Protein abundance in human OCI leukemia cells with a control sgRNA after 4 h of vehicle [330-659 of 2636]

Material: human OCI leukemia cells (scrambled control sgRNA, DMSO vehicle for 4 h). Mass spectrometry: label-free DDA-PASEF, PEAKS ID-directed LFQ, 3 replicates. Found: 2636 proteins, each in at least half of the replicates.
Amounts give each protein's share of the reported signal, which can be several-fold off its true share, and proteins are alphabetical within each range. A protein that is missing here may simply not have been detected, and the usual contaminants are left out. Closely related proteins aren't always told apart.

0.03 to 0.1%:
Gene	Protein id	Protein
AARS1	P49588	Alanine--tRNA ligase, cytoplasmic
ABCE1	P61221	ATP-binding cassette sub-family E member 1
ABCF1	Q8NE71	ATP-binding cassette sub-family F member 1
ACIN1	Q9UKV3	Apoptotic chromatin condensation inducer in the nucleus
ACOT7	O00154	Cytosolic acyl coenzyme A thioester hydrolase
ACTN1	P12814	Alpha-actinin-1
ACTR2	P61160	Actin-related protein 2
ADSS2	P30520	Adenylosuccinate synthetase isozyme 2
AHSA1	O95433	Activator of 90 kDa heat shock protein ATPase homolog 1
AIP	O00170	AH receptor-interacting protein
ALDH18A1	P54886	Delta-1-pyrroline-5-carboxylate synthase
ALYREF	Q86V81	THO complex subunit 4
ANP32A	P39687	Acidic leucine-rich nuclear phosphoprotein 32 family member A
ANP32B	Q92688	Acidic leucine-rich nuclear phosphoprotein 32 family member B
ANXA11	P50995	Annexin A11
ANXA5	P08758	Annexin A5
API5	Q9BZZ5	Apoptosis inhibitor 5
ARCN1	P48444	Coatomer subunit delta
ARGLU1	Q9NWB6	Arginine and glutamate-rich protein 1
ARPC2	O15144	Actin-related protein 2/3 complex subunit 2
ARPC5L	Q9BPX5	Actin-related protein 2/3 complex subunit 5-like protein
ATP5IF1	Q9UII2	ATPase inhibitor, mitochondrial
ATP6V1E1	P36543	V-type proton ATPase subunit E 1
ATP6V1G1	O75348	V-type proton ATPase subunit G 1
BOLA2	Q9H3K6	BolA-like protein 2
BZW2	Q9Y6E2	eIF5-mimic protein 1
CAND1	Q86VP6	Cullin-associated NEDD8-dissociated protein 1
CANX	P27824	Calnexin
CCNB1	P14635	G2/mitotic-specific cyclin-B1
CCT7	Q99832	T-complex protein 1 subunit eta
CDC37	Q16543	Hsp90 co-chaperone Cdc37
CHCHD3	Q9NX63	MICOS complex subunit MIC19
CMPK1	P30085	UMP-CMP kinase
COPE	O14579	Coatomer subunit epsilon
COTL1	Q14019	Coactosin-like protein
CRIP1	P50238	Cysteine-rich protein 1
CSRP1	P21291	Cysteine and glycine-rich protein 1
CST7	O76096	Cystatin-F
CTSA	P10619	Lysosomal protective protein
CYCS	P99999	Cytochrome c
DARS1	P14868	Aspartate--tRNA ligase, cytoplasmic
DCTN2	Q13561	Dynactin subunit 2
DDX1	Q92499	ATP-dependent RNA helicase DDX1
DDX39A	O00148	ATP-dependent RNA helicase DDX39A
DDX39B	Q13838	Spliceosome RNA helicase DDX39B
DDX3X	O00571	ATP-dependent RNA helicase DDX3X
DDX46	Q7L014	Probable ATP-dependent RNA helicase DDX46
DLD	P09622	Dihydrolipoyl dehydrogenase, mitochondrial
DNAJA1	P31689	DnaJ homolog subfamily A member 1
DNM2	P50570	Dynamin-2
DPYSL3	Q14195	Dihydropyrimidinase-related protein 3
DYNC1H1	Q14204	Cytoplasmic dynein 1 heavy chain 1
EDF1	O60869	Endothelial differentiation-related factor 1
EEF1G	P26641	Elongation factor 1-gamma
EFTUD2	Q15029	116 kDa U5 small nuclear ribonucleoprotein component
EIF2S3	P41091	Eukaryotic translation initiation factor 2 subunit 3
EIF2S3B	Q2VIR3	Eukaryotic translation initiation factor 2 subunit 3B
EIF3A	Q14152	Eukaryotic translation initiation factor 3 subunit A
EIF3B	P55884	Eukaryotic translation initiation factor 3 subunit B
EIF3D	O15371	Eukaryotic translation initiation factor 3 subunit D
EIF3H	O15372	Eukaryotic translation initiation factor 3 subunit H
EIF3I	Q13347	Eukaryotic translation initiation factor 3 subunit I
EIF4B	P23588	Eukaryotic translation initiation factor 4B
EIF5	P55010	Eukaryotic translation initiation factor 5
EIF5AL1	Q6IS14	Eukaryotic translation initiation factor 5A-1-like
EIF5B	O60841	Eukaryotic translation initiation factor 5B
ENY2	Q9NPA8	Transcription and mRNA export factor ENY2
ESD	P10768	S-formylglutathione hydrolase
EWSR1	Q01844	RNA-binding protein EWS
FAH	P16930	Fumarylacetoacetase
FARSA	Q9Y285	Phenylalanine--tRNA ligase alpha subunit
FARSB	Q9NSD9	Phenylalanine--tRNA ligase beta subunit
FBL	P22087	rRNA 2'-O-methyltransferase fibrillarin
FEN1	P39748	Flap endonuclease 1
FH	P07954	Fumarate hydratase, mitochondrial
FUS	P35637	RNA-binding protein FUS
GARS1	P41250	Glycine--tRNA ligase
GLOD4	Q9HC38	Glyoxalase domain-containing protein 4
GLRX3	O76003	Glutaredoxin-3
GMFG	O60234	Glia maturation factor gamma
GMPS	P49915	GMP synthase [glutamine-hydrolyzing]
GNB1	P62873	Guanine nucleotide-binding protein G(I)/G(S)/G(T) subunit beta-1
GNB2	P62879	Guanine nucleotide-binding protein G(I)/G(S)/G(T) subunit beta-2
GRPEL1	Q9HAV7	GrpE protein homolog 1, mitochondrial
GSR	P00390	Glutathione reductase, mitochondrial
H1-0	P07305	Histone H1.0
H2AC21	Q8IUE6	Histone H2A type 2-B
H2AX	P16104	Histone H2AX
HADH	Q16836	Hydroxyacyl-coenzyme A dehydrogenase, mitochondrial
HCLS1	P14317	Hematopoietic lineage cell-specific protein
HK2	P52789	Hexokinase-2
HNRNPAB	Q99729	Heterogeneous nuclear ribonucleoprotein A/B
HNRNPUL1	Q9BUJ2	Heterogeneous nuclear ribonucleoprotein U-like protein 1
HSD17B4	P51659	Peroxisomal multifunctional enzyme type 2
HSPA4	P34932	Heat shock 70 kDa protein 4
ILK	Q13418	Scaffold protein ILK
ILKAP	Q9H0C8	Integrin-linked kinase-associated serine/threonine phosphatase 2C
IMMT	Q16891	MICOS complex subunit MIC60
KARS1	Q15046	Lysine--tRNA ligase
KCNAB2	Q13303	Voltage-gated potassium channel subunit beta-2
KHDRBS1	Q07666	KH domain-containing, RNA-binding, signal transduction-associated protein 1
KIF2C	Q99661	Kinesin-like protein KIF2C
KPNA2	P52292	Importin subunit alpha-1
LASP1	Q14847	LIM and SH3 domain protein 1
LCP2	Q13094	Lymphocyte cytosolic protein 2
LGALS1	P09382	Galectin-1
MAPK14	Q16539	Mitogen-activated protein kinase 14
MAPRE1	Q15691	Microtubule-associated protein RP/EB family member 1
MBNL1	Q9NR56	Muscleblind-like protein 1
MCM5	P33992	DNA replication licensing factor MCM5
MCM7	P33993	DNA replication licensing factor MCM7
MTHFD1L	Q6UB35	Monofunctional C1-tetrahydrofolate synthase, mitochondrial
MYL12B	O14950	Myosin regulatory light chain 12B
NAA50	Q9GZZ1	N-alpha-acetyltransferase 50
NASP	P49321	Nuclear autoantigenic sperm protein
NOP2	P46087	28S rRNA (cytosine(4447)-C(5))-methyltransferase
NOP58	Q9Y2X3	Nucleolar protein 58
NUCB2	P80303	Nucleobindin-2
NUDC	Q9Y266	Nuclear migration protein nudC
NUDT5	Q9UKK9	ADP-sugar pyrophosphatase
NUMA1	Q14980	Nuclear mitotic apparatus protein 1
PALM2AKAP2	Q9Y2D5	PALM2-AKAP2 fusion protein
PARK7	Q99497	Parkinson disease protein 7
PCNP	Q8WW12	PEST proteolytic signal-containing nuclear protein
PDHB	P11177	Pyruvate dehydrogenase E1 component subunit beta, mitochondrial
PDS5A	Q29RF7	Sister chromatid cohesion protein PDS5 homolog A
PEBP1	P30086	Phosphatidylethanolamine-binding protein 1
PFDN4	Q9NQP4	Prefoldin subunit 4
PFDN6	O15212	Prefoldin subunit 6
PFKL	P17858	ATP-dependent 6-phosphofructokinase, liver type
PFKP	Q01813	ATP-dependent 6-phosphofructokinase, platelet type
PHB1	P35232	Prohibitin 1
PHB2	Q99623	Prohibitin-2
PLEK	P08567	Pleckstrin
PLIN3	O60664	Perilipin-3
PNP	P00491	Purine nucleoside phosphorylase
POLR2H	P52434	DNA-directed RNA polymerases I, II, and III subunit RPABC3
PPA1	Q15181	Inorganic pyrophosphatase
PPP1CB	P62140	Serine/threonine-protein phosphatase PP1-beta catalytic subunit
PRRC2C	Q9Y520	Protein PRRC2C
PSIP1	O75475	PC4 and SFRS1-interacting protein
PSMA2	P25787	Proteasome subunit alpha type-2
PSMA7	O14818	Proteasome subunit alpha type-7
PSMB1	P20618	Proteasome subunit beta type-1
PSMC3	P17980	26S proteasome regulatory subunit 6A
PSMC5	P62195	26S proteasome regulatory subunit 8
PSMC6	P62333	26S proteasome regulatory subunit 10B
PSMD12	O00232	26S proteasome non-ATPase regulatory subunit 12
PSMD7	P51665	26S proteasome non-ATPase regulatory subunit 7
PSME3	P61289	Proteasome activator complex subunit 3
PTMA	P06454	Prothymosin alpha
PUF60	Q9UHX1	Poly(U)-binding-splicing factor PUF60
PYGL	P06737	Glycogen phosphorylase, liver form
RAB11A	P62491	Ras-related protein Rab-11A
RAB7A	P51149	Ras-related protein Rab-7a
RACK1	P63244	Small ribosomal subunit protein RACK1
RARS1	P54136	Arginine--tRNA ligase, cytoplasmic
RBBP7	Q16576	Histone-binding protein RBBP7
RBMXL2	O75526	RNA-binding motif protein, X-linked-like-2
RNH1	P13489	Ribonuclease inhibitor
RPA1	P27694	Replication protein A 70 kDa DNA-binding subunit
RPL21	P46778	Large ribosomal subunit protein eL21
RPL26	P61254	Large ribosomal subunit protein uL24
RPL27	P61353	Large ribosomal subunit protein eL27
RPL29	P47914	Large ribosomal subunit protein eL29
RPL35	P42766	Large ribosomal subunit protein uL29
RPL37AP8	A6NKH3	Putative ribosomal protein eL43-like
RPLP1	P05386	Large ribosomal subunit protein P1
RPN2	P04844	Dolichyl-diphosphooligosaccharide--protein glycosyltransferase subunit 2
RPS10	P46783	Small ribosomal subunit protein eS10
RPS27	P42677	Small ribosomal subunit protein eS27
RPS4Y1	P22090	Small ribosomal subunit protein eS4, Y isoform 1
RRBP1	Q9P2E9	Ribosome-binding protein 1
RSL1D1	O76021	Ribosomal L1 domain-containing protein 1
RTCB	Q9Y3I0	RNA-splicing ligase RtcB homolog
S100A6	P06703	Protein S100-A6
SARNP	P82979	SAP domain-containing ribonucleoprotein
SEC61B	P60468	Protein transport protein Sec61 subunit beta
SF1	Q15637	Splicing factor 1
SF3A3	Q12874	Splicing factor 3A subunit 3
SF3B2	Q13435	Splicing factor 3B subunit 2
SF3B3	Q15393	Splicing factor 3B subunit 3
SH3BGRL	O75368	Adapter SH3BGRL
SMC1A	Q14683	Structural maintenance of chromosomes protein 1A
SMC4	Q9NTJ3	Structural maintenance of chromosomes protein 4
SNRNP70	P08621	U1 small nuclear ribonucleoprotein 70 kDa
SNRPN	P63162	Small nuclear ribonucleoprotein-associated protein N
SQOR	Q9Y6N5	Sulfide:quinone oxidoreductase, mitochondrial
SRP9	P49458	Signal recognition particle 9 kDa protein
SRPK1	Q96SB4	SRSF protein kinase 1
SRSF2	Q01130	Serine/arginine-rich splicing factor 2
SRSF3	P84103	Serine/arginine-rich splicing factor 3
ST13P4	Q8IZP2	Putative protein FAM10A4
STRAP	Q9Y3F4	Serine-threonine kinase receptor-associated protein
STXBP3	O00186	Syntaxin-binding protein 3
SUPT16H	Q9Y5B9	FACT complex subunit SPT16
TACC3	Q9Y6A5	Transforming acidic coiled-coil-containing protein 3
TCEA1	P23193	Transcription elongation factor A protein 1
TCERG1	O14776	Transcription elongation regulator 1
THRAP3	Q9Y2W1	Thyroid hormone receptor-associated protein 3
TOMM40	O96008	Mitochondrial import receptor subunit TOM40 homolog
TOP2B	Q02880	DNA topoisomerase 2-beta
TPM3	P06753	Tropomyosin alpha-3 chain
TPP2	P29144	Tripeptidyl-peptidase 2
TPT1	P13693	Translationally-controlled tumor protein
UGP2	Q16851	UTP--glucose-1-phosphate uridylyltransferase
UQCRC2	P22695	Cytochrome b-c1 complex subunit 2, mitochondrial
USP14	P54578	Ubiquitin carboxyl-terminal hydrolase 14
VASP	P50552	Vasodilator-stimulated phosphoprotein
VDAC1	P21796	Non-selective voltage-gated ion channel VDAC1
VIM	P08670	Vimentin
WIPF1	O43516	WAS/WASL-interacting protein family member 1
YBX1	P67809	Y-box-binding protein 1
YBX3	P16989	Y-box-binding protein 3
YWHAB	P31946	14-3-3 protein beta/alpha
YWHAG	P61981	14-3-3 protein gamma

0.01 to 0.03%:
Gene name	Accession	Protein name
ACADM	P11310	Medium-chain specific acyl-CoA dehydrogenase, mitochondrial
ACAT1	P24752	Acetyl-CoA acetyltransferase, mitochondrial
ACAT2	Q9BWD1	Acetyl-CoA acetyltransferase, cytosolic
ACOT13	Q9NPJ3	Acyl-coenzyme A thioesterase 13
ADAR	P55265	Double-stranded RNA-specific adenosine deaminase
ADH5	P11766	Alcohol dehydrogenase class-3
AGPS	O00116	Alkyldihydroxyacetonephosphate synthase, peroxisomal
AIMP1	Q12904	Aminoacyl tRNA synthase complex-interacting multifunctional protein 1
AKR1A1	P14550	Aldo-keto reductase family 1 member A1
ANXA1	P04083	Annexin A1
ARPC3	O15145	Actin-related protein 2/3 complex subunit 3
ATP1A1	P05023	Sodium/potassium-transporting ATPase subunit alpha-1
ATP5MG	O75964	ATP synthase F(0) complex subunit g, mitochondrial
B2M	P61769	Beta-2-microglobulin
BLVRA	P53004	Biliverdin reductase A
BTF3	P20290	Transcription factor BTF3
CALU	O43852	Calumenin
CCDC47	Q96A33	PAT complex subunit CCDC47
CDC5L	Q99459	Cell division cycle 5-like protein
CELF2	O95319	CUGBP Elav-like family member 2
CIAPIN1	Q6FI81	Anamorsin
CLIC4	Q9Y696	Chloride intracellular channel protein 4
COLGALT1	Q8NBJ5	Procollagen galactosyltransferase 1
COPG1	Q9Y678	Coatomer subunit gamma-1
COX5A	P20674	Cytochrome c oxidase subunit 5A, mitochondrial
CPSF6	Q16630	Cleavage and polyadenylation specificity factor subunit 6
CSE1L	P55060	Exportin-2
CSK	P41240	Tyrosine-protein kinase CSK
CTPS1	P17812	CTP synthase 1
DDX18	Q9NVP1	ATP-dependent RNA helicase DDX18
DIS3	Q9Y2L1	Exosome complex exonuclease RRP44
DSTN	P60981	Destrin
ECHS1	P30084	Enoyl-CoA hydratase, mitochondrial
EIF2S2	P20042	Eukaryotic translation initiation factor 2 subunit 2
EIF3J	O75822	Eukaryotic translation initiation factor 3 subunit J
ELOB	Q15370	Elongin-B
ELOC	Q15369	Elongin-C
ENO2	P09104	Gamma-enolase
ERP29	P30040	Endoplasmic reticulum resident protein 29
ETFA	P13804	Electron transfer flavoprotein subunit alpha, mitochondrial
ETFB	P38117	Electron transfer flavoprotein subunit beta
GLS	O94925	Glutaminase kidney isoform, mitochondrial
GLUD1	P00367	Glutamate dehydrogenase 1, mitochondrial
GMFB	P60983	Glia maturation factor beta
GSPT1	P15170	Eukaryotic peptide chain release factor GTP-binding subunit ERF3A
H1-3	P16402	Histone H1.3
H2BC26	Q8N257	Histone H2B type 3-B
HAT1	O14929	Histone acetyltransferase type B catalytic subunit
HDLBP	Q00341	Vigilin
HK1	P19367	Hexokinase-1
IDI1	Q13907	Isopentenyl-diphosphate Delta-isomerase 1
KIF4A	O95239	Chromosome-associated kinesin KIF4A
KIF5B	P33176	Kinesin-1 heavy chain
LARS1	Q9P2J5	Leucine--tRNA ligase, cytoplasmic
LSM7	Q9UK45	U6 snRNA-associated Sm-like protein LSm7
MANF	P55145	Mesencephalic astrocyte-derived neurotrophic factor
MBNL2	Q5VZF2	Muscleblind-like protein 2
NANS	Q9NR45	N-acetylneuraminate-9-phosphate synthase
NIT2	Q9NQR4	Omega-amidase NIT2
NPC2	P61916	NPC intracellular cholesterol transporter 2
NPLOC4	Q8TAT6	Nuclear protein localization protein 4 homolog
PDCD11	Q14690	Protein RRP5 homolog
PFDN1	O60925	Prefoldin subunit 1
PFDN2	Q9UHV9	Prefoldin subunit 2
PNN	Q9H307	Pinin
PPIH	O43447	Peptidyl-prolyl cis-trans isomerase H
PPP2R1A	P30153	Serine/threonine-protein phosphatase 2A 65 kDa regulatory subunit A alpha isoform
PPP2R2A	P63151	Serine/threonine-protein phosphatase 2A 55 kDa regulatory subunit B alpha isoform
PRPF6	O94906	Pre-mRNA-processing factor 6
PRPF8	Q6P2Q9	Pre-mRNA-processing-splicing factor 8
PRPS1	P60891	Ribose-phosphate pyrophosphokinase 1
PRPS1L1	P21108	Ribose-phosphate pyrophosphokinase 3
PSMA4	P25789	Proteasome subunit alpha type-4
PSMB8	P28062	Proteasome subunit beta type-8
PSME1	Q06323	Proteasome activator complex subunit 1
PSME2	Q9UL46	Proteasome activator complex subunit 2
RALB	P11234	Ras-related protein Ral-B
RANBP2	P49792	E3 SUMO-protein ligase RanBP2
RBX1	P62877	E3 ubiquitin-protein ligase RBX1
RPA2	P15927	Replication protein A 32 kDa subunit
RPL7L1	Q6DKI1	Ribosomal protein uL30-like
RUVBL1	Q9Y265	RuvB-like 1
RUVBL2	Q9Y230	RuvB-like 2
SAP18	O00422	Histone deacetylase complex subunit SAP18
SCP2	P22307	Sterol carrier protein 2
SF3B5	Q9BWJ5	Splicing factor 3B subunit 5
SHMT2	P34897	Serine hydroxymethyltransferase, mitochondrial
SLC25A6	P12236	ADP/ATP translocase 3
SLTM	Q9NWH9	SAFB-like transcription modulator
SMARCC1	Q92922	SWI/SNF complex subunit SMARCC1
SMC2	O95347	Structural maintenance of chromosomes protein 2
SNRPA1	P09661	U2 small nuclear ribonucleoprotein A'
SNU13	P55769	NHP2-like protein 1
SNX5	Q9Y5X3	Sorting nexin-5
SOD2	P04179	Superoxide dismutase [Mn], mitochondrial
SORD	Q00796	Sorbitol dehydrogenase
SPART	Q8N0X7	Spartin
SSRP1	Q08945	FACT complex subunit SSRP1
TARDBP	Q13148	TAR DNA-binding protein 43
TFRC	P02786	Transferrin receptor protein 1
TMCO1	Q9UM00	Calcium load-activated calcium channel
TMED10	P49755	Transmembrane emp24 domain-containing protein 10
TSN	Q15631	Translin
TUBA1C	Q9BQE3	Tubulin alpha-1C chain
TWF2	Q6IBS0	Twinfilin-2
TXLNA	P40222	Alpha-taxilin
UBE2L3	P68036	Ubiquitin-conjugating enzyme E2 L3
UBXN1	Q04323	UBX domain-containing protein 1
UFC1	Q9Y3C8	Ubiquitin-fold modifier-conjugating enzyme 1
USP5	P45974	Ubiquitin carboxyl-terminal hydrolase 5
VAPA	Q9P0L0	Vesicle-associated membrane protein-associated protein A
VTA1	Q9NP79	Vacuolar protein sorting-associated protein VTA1 homolog
WDR82	Q6UXN9	WD repeat-containing protein 82
ZYX	Q15942	Zyxin